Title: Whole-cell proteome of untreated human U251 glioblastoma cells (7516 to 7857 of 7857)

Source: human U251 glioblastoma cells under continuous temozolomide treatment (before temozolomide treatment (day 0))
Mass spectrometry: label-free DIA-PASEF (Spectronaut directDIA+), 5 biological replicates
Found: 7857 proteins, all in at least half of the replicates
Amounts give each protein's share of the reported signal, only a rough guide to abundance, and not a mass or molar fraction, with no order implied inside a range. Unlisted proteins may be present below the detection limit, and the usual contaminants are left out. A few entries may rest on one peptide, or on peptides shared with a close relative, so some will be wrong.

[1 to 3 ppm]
gene_name	description
ABCA2	ATP-binding cassette sub-family A member 2
ABCA7	Phospholipid-transporting ATPase ABCA7
ABHD5	1-acylglycerol-3-phosphate O-acyltransferase ABHD5
ACAP3	Arf-GAP with coiled-coil, ANK repeat and PH domain-containing protein 3
AGR2	Anterior gradient protein 2 homolog
AKTIP	AKT-interacting protein
ALKBH8	tRNA (carboxymethyluridine(34)-5-O)-methyltransferase ALKBH8
AMN1	Protein AMN1 homolog
ANK1	Ankyrin-1
ARHGAP11A	Rho GTPase-activating protein 11A
ARHGAP19	Rho GTPase-activating protein 19
ARHGAP21	Rho GTPase-activating protein 21
ARRDC3	Arrestin domain-containing protein 3
ARSD	Arylsulfatase D
B3GALNT2	UDP-GalNAc:beta-1,3-N-acetylgalactosaminyltransferase 2
B3GNTL1	Queuosine-tRNA galactosyltransferase
BBS9	Protein PTHB1
BCL2L2	Bcl-2-like protein 2
BEND3	BEN domain-containing protein 3
BNIP3L	BCL2/adenovirus E1B 19 kDa protein-interacting protein 3-like
BRAF	Serine/threonine-protein kinase B-raf
BRCA2	Breast cancer type 2 susceptibility protein
C19orf12	Protein C19orf12
C19orf53	Leydig cell tumor 10 kDa protein homolog
C1orf21	Uncharacterized protein C1orf21
CALCOCO1	Calcium-binding and coiled-coil domain-containing protein 1
CAMK1	Calcium/calmodulin-dependent protein kinase type 1
CARD16	Caspase recruitment domain-containing protein 16
CARD6	Caspase recruitment domain-containing protein 6
CARMIL2	Capping protein, Arp2/3 and myosin-I linker protein 2
CASTOR1	Cytosolic arginine sensor for mTORC1 subunit 1
CBR4	3-oxoacyl-[acyl-carrier-protein] reductase
CCDC14	Coiled-coil domain-containing protein 14
CCDC82	Coiled-coil domain-containing protein 82
CCDC91	Coiled-coil domain-containing protein 91
CCDC9B	Coiled-coil domain-containing protein 9B
CDK17	Cyclin-dependent kinase 17
CDKN1A	Cyclin-dependent kinase inhibitor 1
CDKN3	Cyclin-dependent kinase inhibitor 3
CEP112	Centrosomal protein of 112 kDa
CEP20	Centrosomal protein 20
CEP72	Centrosomal protein of 72 kDa
CEP78	Centrosomal protein of 78 kDa
CERS4	Ceramide synthase 4
CES2	Cocaine esterase
CETN1	Centrin-1
CFAP97	Cilia- and flagella-associated protein 97
CHCHD7	Coiled-coil-helix-coiled-coil-helix domain-containing protein 7
CHMP5	Charged multivesicular body protein 5
CHRM3	Muscarinic acetylcholine receptor M3
CIAO2B	Cytosolic iron-sulfur assembly component 2B
CINP	Cyclin-dependent kinase 2-interacting protein
CLMN	Calmin
CLN3	Battenin
CNRIP1	CB1 cannabinoid receptor-interacting protein 1
CNST	Consortin
CNTNAP2	Contactin-associated protein-like 2
CPE	Carboxypeptidase E
CRBN	Protein cereblon
CSNK1G1	Casein kinase I isoform gamma-1
CSPP1	Centrosome and spindle pole-associated protein 1
CWC25	Pre-mRNA-splicing factor CWC25 homolog
CXorf38	Uncharacterized protein CXorf38
DBF4	Protein DBF4 homolog A
DBF4B	Protein DBF4 homolog B
DCUN1D2	DCN1-like protein 2
DCUN1D4	DCN1-like protein 4
DENND2B	DENN domain-containing protein 2B
DFFB	DNA fragmentation factor subunit beta
DKK3	Dickkopf-related protein 3
DMD	Dystrophin
DMTN	Dematin
DNAH2	Dynein axonemal heavy chain 2
DNAJC30	DnaJ homolog subfamily C member 30, mitochondrial
DNAJC6	Auxilin
DYNC1I1	Cytoplasmic dynein 1 intermediate chain 1
E2F7	Transcription factor E2F7
E2F8	Transcription factor E2F8
EEF1AKMT2	EEF1A lysine methyltransferase 2
EPB41L4B	Band 4.1-like protein 4B
EPC1	Enhancer of polycomb homolog 1
EPC2	Enhancer of polycomb homolog 2
ERCC5	DNA excision repair protein ERCC-5
F2R	Proteinase-activated receptor 1
FADS3	Fatty acid desaturase 3
FAM117B	Protein FAM117B
FAM185A	Protein FAM185A
FAM210B	Protein FAM210B, mitochondrial
FAS	Tumor necrosis factor receptor superfamily member 6
FASTKD1	FAST kinase domain-containing protein 1, mitochondrial
FCHSD1	F-BAR and double SH3 domains protein 1
FLYWCH1	FLYWCH-type zinc finger-containing protein 1
FRMD5	FERM domain-containing protein 5
GAB2	GRB2-associated-binding protein 2
GALNT4	Polypeptide N-acetylgalactosaminyltransferase 4
GAS2L1	GAS2-like protein 1
GDAP1	Ganglioside-induced differentiation-associated protein 1
GGACT	Gamma-glutamylaminecyclotransferase
GLCCI1	Glucocorticoid-induced transcript 1 protein
GRAMD2B	GRAM domain-containing protein 2B
GSTT2/GSTT2B	Glutathione S-transferase theta-2
GTF2IRD1	General transcription factor II-I repeat domain-containing protein 1
GTF3C6	General transcription factor 3C polypeptide 6
HDAC5	Histone deacetylase 5
HEG1	Protein HEG homolog 1
HERC3	Probable E3 ubiquitin-protein ligase HERC3
HIF1A	Hypoxia-inducible factor 1-alpha
HLA-F	HLA class I histocompatibility antigen, alpha chain F
HMBOX1	Homeobox-containing protein 1
HMCN1	Hemicentin-1
HMGA2	High mobility group protein HMGI-C
HMGN1	Non-histone chromosomal protein HMG-14
HOXC13	Homeobox protein Hox-C13
HRAS	GTPase HRas
HTRA1	Serine protease HTRA1
IDS	Iduronate 2-sulfatase
IFFO2	Intermediate filament family orphan 2
IFT80	Intraflagellar transport protein 80 homolog
INAFM1	Putative transmembrane protein INAFM1
INO80B	INO80 complex subunit B
IRF5	Interferon regulatory factor 5
ITGB3	Integrin beta-3
ITGB3BP	Centromere protein R
ITPKA	Inositol-trisphosphate 3-kinase A
KAT2A	Histone acetyltransferase KAT2A
KAT6A	Histone acetyltransferase KAT6A
KIAA0513	Uncharacterized protein KIAA0513
KIAA1958	Uncharacterized protein KIAA1958
KLF10	Krueppel-like factor 10
KLHDC3	Kelch domain-containing protein 3
KRT8	Keratin, type II cytoskeletal 8
LEPROTL1	Leptin receptor overlapping transcript-like 1
LINC02872	Uncharacterized protein encoded by LINC02872
LPGAT1	Acyl-CoA:lysophosphatidylglycerol acyltransferase 1
LTBP1	Latent-transforming growth factor beta-binding protein 1
LTO1	Protein LTO1 homolog
LZTS2	Leucine zipper putative tumor suppressor 2
LZTS3	Leucine zipper putative tumor suppressor 3
MAML1	Mastermind-like protein 1
MANBA	Beta-mannosidase
MAP3K5	Mitogen-activated protein kinase kinase kinase 5
MBD4	Methyl-CpG-binding domain protein 4
MBTD1	MBT domain-containing protein 1
MED9	Mediator of RNA polymerase II transcription subunit 9
METTL14	N(6)-adenosine-methyltransferase non-catalytic subunit METTL14
MFSD14B	Hippocampus abundant transcript-like protein 1
MGAT5	Alpha-1,6-mannosylglycoprotein 6-beta-N-acetylglucosaminyltransferase A
MKNK2	MAP kinase-interacting serine/threonine-protein kinase 2
MLLT11	Protein AF1q
MLLT6	Protein AF-17
MMAA	Methylmalonic aciduria type A protein, mitochondrial
MRGBP	MRG/MORF4L-binding protein
MRNIP	MRN complex-interacting protein
MSANTD7	Myb/SANT-like DNA-binding domain-containing protein 7
MTHFD2L	Bifunctional methylenetetrahydrofolate dehydrogenase/cyclohydrolase 2, mitochondrial
MTMR10	Myotubularin-related protein 10
MTRF1L	Peptide chain release factor 1-like, mitochondrial
MTUS1	Microtubule-associated tumor suppressor 1
MYO7A	Unconventional myosin-VIIa
NAF1	H/ACA ribonucleoprotein complex non-core subunit NAF1
NCOA3	Nuclear receptor coactivator 3
NEK2	Serine/threonine-protein kinase Nek2
NFIL3	Nuclear factor interleukin-3-regulated protein
NFKBIE	NF-kappa-B inhibitor epsilon
NLRP9	NACHT, LRR and PYD domains-containing protein 9
NRG1	Pro-neuregulin-1, membrane-bound isoform
NRP1	Neuropilin-1
OGG1	N-glycosylase/DNA lyase
OSBPL1A	Oxysterol-binding protein-related protein 1
OSMR	Oncostatin-M-specific receptor subunit beta
PAX5	Paired box protein Pax-5
PBX3	Pre-B-cell leukemia transcription factor 3
PCNX3	Pecanex-like protein 3
PDCD2	Programmed cell death protein 2
PHLDA2	Pleckstrin homology-like domain family A member 2
PHLDB2	Pleckstrin homology-like domain family B member 2
PJA1	E3 ubiquitin-protein ligase Praja-1
PLAU	Urokinase-type plasminogen activator
PLCD4	1-phosphatidylinositol 4,5-bisphosphate phosphodiesterase delta-4
PLEKHG3	Pleckstrin homology domain-containing family G member 3
PODXL2	Podocalyxin-like protein 2
POMT1	Protein O-mannosyl-transferase 1
PPFIA2	Liprin-alpha-2
PPM1D	Protein phosphatase 1D
PPM1H	Protein phosphatase 1H
PPP1R15B	Protein phosphatase 1 regulatory subunit 15B
PRAG1	Inactive tyrosine-protein kinase PRAG1
PRICKLE2	Prickle-like protein 2
PRTFDC1	Phosphoribosyltransferase domain-containing protein 1
PSEN2	Presenilin-2
PTPRE	Receptor-type tyrosine-protein phosphatase epsilon
PWWP2A	PWWP domain-containing protein 2A
R3HCC1	R3H and coiled-coil domain-containing protein 1
RAB3IL1	Guanine nucleotide exchange factor for Rab-3A
RABGAP1L	Rab GTPase-activating protein 1-like
RAD51D	DNA repair protein RAD51 homolog 4
RAD54L	DNA repair and recombination protein RAD54-like
RAD9A	Cell cycle checkpoint control protein RAD9A
RALGAPA1	Ral GTPase-activating protein subunit alpha-1
RASA4B/RASA4	Ras GTPase-activating protein 4B
RBM41	RNA-binding protein 41
RBM47	RNA-binding protein 47
RCBTB1	RCC1 and BTB domain-containing protein 1
REST	RE1-silencing transcription factor
RIPOR2	Rho family-interacting cell polarization regulator 2
RNF149	E3 ubiquitin-protein ligase RNF149
RNF187	E3 ubiquitin-protein ligase RNF187
RP9	Retinitis pigmentosa 9 protein
RPP14	Ribonuclease P protein subunit p14
RWDD2A	RWD domain-containing protein 2A
S100A16	Protein S100-A16
SARAF	Store-operated calcium entry-associated regulatory factor
SCLT1	Sodium channel and clathrin linker 1
SCOC	Short coiled-coil protein
SECISBP2L	Selenocysteine insertion sequence-binding protein 2-like
SERPINA5	Plasma serine protease inhibitor
SESN1	Sestrin-1
SHROOM2	Protein Shroom2
SLC15A4	Solute carrier family 15 member 4
SLC16A10	Monocarboxylate transporter 10
SLC22A5	Organic cation/carnitine transporter 2
SLC25A16	Solute carrier family 25 member 16
SLC27A2	Long-chain fatty acid transport protein 2
SLC2A4RG	SLC2A4 regulator
SLC35G2	Solute carrier family 35 member G2
SLC39A10	Zinc transporter ZIP10
SLC43A1	Large neutral amino acids transporter small subunit 3
SLC6A14	Sodium- and chloride-dependent neutral and basic amino acid transporter B(0+)
SLF2	SMC5-SMC6 complex localization factor protein 2
SLFN12	Ribonuclease SLFN12
SLITRK6	SLIT and NTRK-like protein 6
SMOX	Spermine oxidase
SMURF1	E3 ubiquitin-protein ligase SMURF1
SMURF2	E3 ubiquitin-protein ligase SMURF2
SNAPC3	snRNA-activating protein complex subunit 3
SNRNP35	U11/U12 small nuclear ribonucleoprotein 35 kDa protein
SNX29	Sorting nexin-29
SP4	Transcription factor Sp4
SSR3	Translocon-associated protein subunit gamma
STK32C	Serine/threonine-protein kinase 32C
STYX	Serine/threonine/tyrosine-interacting protein
SYNC	Syncoilin
TAF1	Transcription initiation factor TFIID subunit 1
TCAIM	T-cell activation inhibitor, mitochondrial
TDP2	Tyrosyl-DNA phosphodiesterase 2
TEDC2	Tubulin epsilon and delta complex protein 2
TGIF2LY	Homeobox protein TGIF2LY
THAP12	52 kDa repressor of the inhibitor of the protein kinase
THAP4	Peroxynitrite isomerase THAP4
TMEM175	Endosomal/lysosomal proton channel TMEM175
TMEM87B	Transmembrane protein 87B
TNFSF4	Tumor necrosis factor ligand superfamily member 4
TOP1MT	DNA topoisomerase I, mitochondrial
TPST1	Protein-tyrosine sulfotransferase 1
TRAF1	TNF receptor-associated factor 1
TRAIP	E3 ubiquitin-protein ligase TRAIP
TRAK1	Trafficking kinesin-binding protein 1
TSPAN2	Tetraspanin-2
TTC14	Tetratricopeptide repeat protein 14
TTLL7	Tubulin polyglutamylase TTLL7
UBE2Q1	Ubiquitin-conjugating enzyme E2 Q1
UBN1	Ubinuclein-1
UFSP1	Ufm1-specific protease 1
UGT8	2-hydroxyacylsphingosine 1-beta-galactosyltransferase
USP9Y	Ubiquitin carboxyl-terminal hydrolase 9Y
WASH6P	WAS protein family homolog 6
WASHC2C	WASH complex subunit 2C
WWC1	Protein KIBRA
ZER1	Protein zer-1 homolog
ZFHX3	Zinc finger homeobox protein 3
ZFHX4	Zinc finger homeobox protein 4
ZMYM6	Zinc finger MYM-type protein 6
ZNF14	Zinc finger protein 14
ZNF146	Zinc finger protein OZF
ZNF273	Zinc finger protein 273
ZNF286A	Zinc finger protein 286A
ZNF589	Zinc finger protein 589
ZNF667	Zinc finger protein 667
ZNF701	Zinc finger protein 701
ZNF76	Zinc finger protein 76
ZNF770	Zinc finger protein 770
ZNF93/ZNF431/ZNF714	Zinc finger protein 93
ZNHIT1	Zinc finger HIT domain-containing protein 1

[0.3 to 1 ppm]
gene_name	description
ARHGEF25	Rho guanine nucleotide exchange factor 25
ATG4C	Cysteine protease ATG4C
CALCRL	Calcitonin gene-related peptide type 1 receptor
CAMKK1	Calcium/calmodulin-dependent protein kinase kinase 1
CCHCR1	Coiled-coil alpha-helical rod protein 1
CDCA4	Cell division cycle-associated protein 4
CENPT	Centromere protein T
CIB1	Calcium and integrin-binding protein 1
DGKQ	Diacylglycerol kinase theta
DNMT3B	DNA (cytosine-5)-methyltransferase 3B
EAF2/EAF1	ELL-associated factor 2
FAAH	Fatty-acid amide hydrolase 1
FEM1C	Protein fem-1 homolog C
FGD4	FYVE, RhoGEF and PH domain-containing protein 4
FIZ1	Flt3-interacting zinc finger protein 1
FOXO1	Forkhead box protein O1
GGT1	Glutathione hydrolase 1 proenzyme
HMGXB3	HMG domain-containing protein 3
KANSL2	KAT8 regulatory NSL complex subunit 2
KCTD6	BTB/POZ domain-containing protein KCTD6
LEPR	Leptin receptor
LPL	Lipoprotein lipase
MAP3K1	Mitogen-activated protein kinase kinase kinase 1
MARCHF7	E3 ubiquitin-protein ligase MARCHF7
MED22	Mediator of RNA polymerase II transcription subunit 22
MPC1	Mitochondrial pyruvate carrier 1
N4BP2	NEDD4-binding protein 2
NEK3	Serine/threonine-protein kinase Nek3
OCC1	Overexpressed in colon carcinoma 1 protein
OSER1	Oxidative stress-responsive serine-rich protein 1
PLA2G4B/JMJD7	Cytosolic phospholipase A2 beta
PRELID3B	PRELI domain containing protein 3B
RELB	Transcription factor RelB
RETREG1	Reticulophagy regulator 1
RNF170	E3 ubiquitin-protein ligase RNF170
SALL2	Sal-like protein 2
SBF2	Myotubularin-related protein 13
SH3PXD2A	SH3 and PX domain-containing protein 2A
SOX12/SOX11/SOX4	Transcription factor SOX-12
SP110	Sp110 nuclear body protein
TBX3	T-box transcription factor TBX3
TMEM9B	Transmembrane protein 9B
TMOD1	Tropomodulin-1
TOPORS	E3 ubiquitin-protein ligase Topors
TPST2	Protein-tyrosine sulfotransferase 2
TSC22D3	TSC22 domain family protein 3
TXLNB	Beta-taxilin
UBE2W	Ubiquitin-conjugating enzyme E2 W
USP37	Ubiquitin carboxyl-terminal hydrolase 37
VWA5B2	von Willebrand factor A domain-containing protein 5B2
ZBTB14	Zinc finger and BTB domain-containing protein 14
ZNF184	Zinc finger protein 184
ZNF773	Zinc finger protein 773

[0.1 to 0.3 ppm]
gene	protein_name
CAV2	Caveolin-2
CYREN	Cell cycle regulator of non-homologous end joining
SLC45A4	Solute carrier family 45 member 4
TBC1D14	TBC1 domain family member 14
TBC1D30	TBC1 domain family member 30
TET2	Methylcytosine dioxygenase TET2